# PA4686 (Chromosome partitioning protein ParA) in Pseudomonas aeruginosa [Q9HVA9]

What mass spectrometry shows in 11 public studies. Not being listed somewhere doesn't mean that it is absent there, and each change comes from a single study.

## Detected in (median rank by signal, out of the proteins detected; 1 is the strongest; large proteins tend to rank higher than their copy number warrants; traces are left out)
• cultured cells (Pseudomonas aeruginosa with Pseudomonas phage phiKZ)  no. 330 of 3000 (2 studies, 260 to 400)
• cultured cells (Pseudomonas aeruginosa with Pseudomonas phage WCHPA-P1)  no. 510 of 3400 (1 study)
• cultured cells  no. 920 of 3100 (8 studies, middle half 400 to 960)
• intracellular in epithelial cells (Pseudomonas aeruginosa with Homo sapiens)  no. 2000 of 4200 (1 study)

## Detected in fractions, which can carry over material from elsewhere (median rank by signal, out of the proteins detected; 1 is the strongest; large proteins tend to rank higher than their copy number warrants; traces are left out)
• cultured cells, soluble fraction  no. 480 of 2200 (1 study)